## Homo sapiens KCNK5 (Potassium channel subfamily K member 5) [O95279]

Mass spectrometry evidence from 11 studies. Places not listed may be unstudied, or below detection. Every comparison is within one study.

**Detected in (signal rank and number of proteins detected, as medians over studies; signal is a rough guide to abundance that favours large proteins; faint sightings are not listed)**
* Panc 10.05 cells | rank 680 of 5500 (1 study)
* HPAC cells | rank 2400 of 6100 (1 study)

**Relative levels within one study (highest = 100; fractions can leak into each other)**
* HCC1569 cells 100, LCC2 cells 48, HCC1937 cells 38, HCC1187 cells 37, down to BT-549 cells 18
* BE-13 cells 100, CCRF-HSB-2 cells 92, RPMI-8402 cells 88, P12-ICHIKAWA cells 66, down to NALM-6 cells 5
* Panc 10.05 cells 100, HPAC cells 21, MIA PaCa-2 cells 1, AsPC-1 cells 1

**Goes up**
* embryoid body differentiation vs undifferentiated stem cells — embryoid bodies differentiated from human HS980 embryonic stem cells vs human HS980 embryonic stem cells — 1.6x (n=3)
* MYLIP knockdown vs non-targeting control — lysosomes isolated by Lyso-IP from human K562 CRISPRi cells (total lysosomal extract) — 1.7x (n=3)
* ATP6V1E1 knockdown vs non-targeting control — lysosomes isolated by Lyso-IP from human K562 CRISPRi cells (total lysosomal extract) — 2x (n=3)
* IFN-γ (48 h) vs no IFN-γ, both with PTP4A1 siRNA — human NCI-H1944 lung adenocarcinoma cells — 1.7x (n=3)
* acidic pH 6.4 vs pH 7.4, both in hypoxia — human SW1222 colorectal cancer cells — 4x (n=3)

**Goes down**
* SARS-CoV-2 infection (24 h) vs mock — human Calu-3 cells — 1.6x (n=3)
* embryoid body differentiation vs undifferentiated stem cells — embryoid bodies differentiated from human H9 embryonic stem cells vs human H9 embryonic stem cells — 1.6x (n=3)
* day 3 of neuronal differentiation vs undifferentiated iPSCs — human KOLF2.1J iPSCs differentiated into neurons in culture — quantified only in day 0 (n=5)
* squamous cell carcinoma vs adenocarcinoma — early-stage non-small cell lung cancer tumours — 2.4x (n=32)
* large cell carcinoma vs adenocarcinoma — early-stage non-small cell lung cancer tumours — 1.7x (n=22)
* large cell neuroendocrine carcinoma vs adenocarcinoma — early-stage non-small cell lung cancer tumours — 2.3x (n=10)

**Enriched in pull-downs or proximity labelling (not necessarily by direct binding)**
* MyrPalm-BirA* with biotin vs non-targeted BirA* — streptavidin pull-downs from sucrose-gradient fractions of human cells expressing MyrPalm-BirA* vs streptavidin pull-downs from sucrose-gradient fractions of human cells expressing BirA* — quantified only in MyrPalm plus biotin (n=2)